## Felis catus C7 (Complement component C7) [A0ABI7YWA4]

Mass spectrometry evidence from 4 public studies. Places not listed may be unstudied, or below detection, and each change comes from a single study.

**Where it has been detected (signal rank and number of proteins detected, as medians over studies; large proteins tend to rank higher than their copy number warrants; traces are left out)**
* blood serum	no. 46 of 860 (2 studies, 27 to 66)
* connective tissue	no. 190 of 1800 (1 study)
* renal medulla	no. 360 of 2400 (1 study)
* renal cortex	no. 1200 of 2600 (1 study)